Title: TMEFF1 (Tomoregulin-1), Homo sapiens

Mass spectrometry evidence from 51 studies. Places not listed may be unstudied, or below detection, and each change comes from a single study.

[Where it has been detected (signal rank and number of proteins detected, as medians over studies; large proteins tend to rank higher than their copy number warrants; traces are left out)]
* induced neurons [#1500 of 6700 (4 studies, 890 to 2500)]
* iPSC-derived neural cells [#1900 of 8300 (1 study)]
* pluripotent stem cell-derived neurons [#1300 of 4100 (1 study)]
* cerebrospinal fluid [#760 of 1200 (1 study)]
* telencephalic organoids [#2200 of 5900 (1 study)]
* embryoid bodies [#2500 of 7200 (1 study)]
* midbrain organoids [#2300 of 6300 (1 study)]
* iPSC-derived cortical neurons [#2300 of 5500 (2 studies, 2100 to 2500)]
* neural stem cell spheroids [#1600 of 2600 (1 study)]
* cortical organoids [#2400 of 5500 (2 studies, 1900 to 2900)]
* iPSC-derived neurons [#2700 of 6900 (5 studies, 940 to 4600)]
* iPSC-derived midbrain dopaminergic neurons [#2800 of 6800 (2 studies, 2200 to 3500)]
* frontal lobe [#2000 of 3000 (1 study)]
* iPSC-derived dopaminergic neurons [#3900 of 8800 (1 study)]
* CA1 region of hippocampus [#3100 of 5300 (1 study)]
* hippocampal graft (Homo sapiens with Mus musculus) [#3700 of 7600 (1 study)]
* iPSC-derived neuronal cells [#3800 of 7600 (1 study)]
* stem cell-derived cerebral organoids [#3400 of 5600 (1 study)]
* cerebral organoids [#3800 of 6100 (5 studies, 2000 to 4700)]
* embryonic stem cells [#5300 of 9300 (2 studies, 4400 to 6200)]
* induced pluripotent stem cells [#5200 of 7900 (3 studies, 3000 to 6200)]
* foreskin fibroblasts [#5600 of 9000 (1 study)]
* prefrontal cortex [#5800 of 8500 (1 study)]
* SH-SY5Y cells [#6100 of 9500 (2 studies, 6100 to 6200)]

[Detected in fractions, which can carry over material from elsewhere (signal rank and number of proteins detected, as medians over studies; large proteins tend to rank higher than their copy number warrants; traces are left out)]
* iPSC-derived cortical neurons, insoluble fraction [#790 of 3200 (1 study)]
* HEK293T cells, extracellular vesicles [#890 of 3400 (2 studies, 710 to 1100)]
* neuroblastoma xenograft, plasma membrane [#1100 of 4300 (1 study)]
* IMR-5 cells, plasma membrane [#1200 of 4500 (1 study)]

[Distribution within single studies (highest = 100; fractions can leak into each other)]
* embryoid bodies 100, induced pluripotent stem cells 82, foreskin fibroblasts 10
* embryoid bodies 100, embryonic stem cells 69, foreskin fibroblasts 43
* fractions of neural stem cells: nucleus 100, whole 55, cytosol 40

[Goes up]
* human A673 Ewing sarcoma cells | 3D culture vs 2D adherent culture, control shGFP cells | 1.5× (n=3)
* human cerebral organoids derived from stem cells | day 25 vs day 0 of differentiation | 1.7× (n=4)
* human cerebral organoids derived from stem cells | day 43 vs day 0 of differentiation | 2.3× (n=4)
* human cerebral organoids derived from stem cells | day 70 vs day 0 of differentiation | 2.5× (n=4)
* human cerebral organoids derived from stem cells | day 120 vs day 0 of differentiation | 2.2× (n=4)
* 10-week cortical organoids differentiated from human induced pluripotent stem cells vs human induced pluripotent stem cells (UCLiOO017-A-1 line) | cortical organoids (IDMA medium) vs undifferentiated iPSCs | 12× (n=3)
* 10-week cortical organoids differentiated from human induced pluripotent stem cells vs human induced pluripotent stem cells (UCLiOO017-A-1 line) | cortical organoids (BrainPhys medium) vs undifferentiated iPSCs | 8× (n=3)
* human neural stem cells differentiated in culture for 14 days vs human neural stem cells in culture | 14 days of differentiation (PBS) vs undifferentiated | 4.4× (n=3)
* embryoid bodies differentiated from human H9 embryonic stem cells vs human H9 embryonic stem cells | embryoid body differentiation vs undifferentiated stem cells | 1.4× (n=3)
* human hiPSC-derived Ngn2-induced neurons vs human hiPSCs | Ngn2-induced neurons (18 days) vs hiPSCs | 48× (n=2)
* H9 human embryonic stem cells differentiating into induced neurons by NGN2 induction | day 2 vs day 0 of neuronal differentiation | 1.3× (n=2)
* H9 human embryonic stem cells differentiating into induced neurons by NGN2 induction | day 4 vs day 0 of neuronal differentiation | 1.8× (n=2)
* H9 human embryonic stem cells differentiating into induced neurons by NGN2 induction | day 6 vs day 0 of neuronal differentiation | 3.5× (n=2)
* H9 human embryonic stem cells differentiating into induced neurons by NGN2 induction | day 8 vs day 0 of neuronal differentiation | 3.7× (n=2); this study has 2 more such comparisons
* human iPSC-derived NGN2-induced glial-free excitatory neurons (igNeurons) differentiated from iPSCs | 9 days of differentiation vs undifferentiated iPSCs | 7.2× (n=3)
* human iPSC-derived NGN2-induced glial-free excitatory neurons (igNeurons) differentiated from iPSCs | day 15 vs day 9 of differentiation | 1.5× (n=3)
* human iPSC-derived NGN2-induced glial-free excitatory neurons (igNeurons) differentiated from iPSCs | day 40 neurons vs undifferentiated iPSCs | 9.6× (n=3)
* human iPSC-derived cells carrying doxycycline-inducible NGN2, cultured feeder-free | day 7 of neuronal induction vs undifferentiated iPSCs | 25× (n=3)
* human iPSC-derived cells carrying doxycycline-inducible NGN2, cultured feeder-free | day 14 of neuronal induction vs undifferentiated iPSCs | 25× (n=3)
* human induced pluripotent stem cells 201B7 vs human dermal fibroblasts HDF1388 in culture | iPSC 201B7 vs parental dermal fibroblasts | quantified only in iPSC (n=3)
* human KOLF2.1J iPSCs differentiated into neurons in culture | day 3 of neuronal differentiation vs undifferentiated iPSCs | 4× (n=5)
* human KOLF2.1J iPSCs differentiated into neurons in culture | day 7 of neuronal differentiation vs undifferentiated iPSCs | 29× (n=5)
* human KOLF2.1J iPSCs differentiated into neurons in culture | day 10 of neuronal differentiation vs undifferentiated iPSCs | 16× (n=5)
* human KOLF2.1J iPSCs differentiated into neurons in culture | day 14 of neuronal differentiation vs undifferentiated iPSCs | 25× (n=5); this study has 2 more such comparisons
* human Ff-I01 iPSCs differentiated into hepatocyte-like cells in 2D culture | day 9 of differentiation vs day 0 iPSCs | 1.8× (n=3)
* human Ff-I01 iPSCs differentiated into hepatocyte-like cells in 2D culture | day 11 of differentiation vs day 0 iPSCs | 1.7× (n=3)
* 3D neural stem cell spheroids derived from human SBAD2 iPSCs by neural induction vs human SBAD2 induced pluripotent stem cells | day 21 neural stem cells vs day 0 iPSCs | quantified only in D21 control (n=5)
* human OCI-Ly18 diffuse large B cell lymphoma cells | EZH2 inhibitor vs DMSO | 1.8× (n=4)
* human pluripotent stem cells differentiating into cerebral organoids | 4 days vs 0 min of differentiation | 1.4× (n=4)
* human pluripotent stem cells differentiating into cerebral organoids | 8 days vs 0 min of differentiation | 1.5× (n=4)
* intact dorsal forebrain-enriched telencephalic organoids grown from human H9 embryonic stem cells | day 90 vs day 60 | 1.3× (n=3)

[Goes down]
* cerebrospinal fluid from human patients | subarachnoid hemorrhage vs control | 2.2× (n=4)
* induced hepatocytes differentiated from human iPSCs in culture vs human induced pluripotent stem cells | induced hepatocytes vs iPSCs, both control | quantified only in iPSC control (n=5)
* small extracellular vesicles from the supernatant of human iPSC-derived astrocytes | TNFα and IL-1β stimulation (14 days) vs unstimulated | 2.3× (n=5)

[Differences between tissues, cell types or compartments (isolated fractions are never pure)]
* Homo sapiens | fibroblasts vs iPSCs | 7.3× lower (n=3)
* Homo sapiens | foreskin fibroblasts vs H9 embryonic stem cells | 1.6× lower (n=3)
* Homo sapiens | HT-29 cells vs iPSCs | 12× lower (n=3)
* human neural stem cells | nucleus vs whole cell input | 1.7× higher (n=4)
* human neural stem cells | nucleus vs cytosol | 2.5× higher (n=4)
* Homo sapiens | RKO cells vs iPSCs | 24× lower (n=3)

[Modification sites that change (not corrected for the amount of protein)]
* S50 phosphorylation (Q8IYR6): human primary CD8+ T cells | prostaglandin E2 vs untreated | 9× higher (n=5)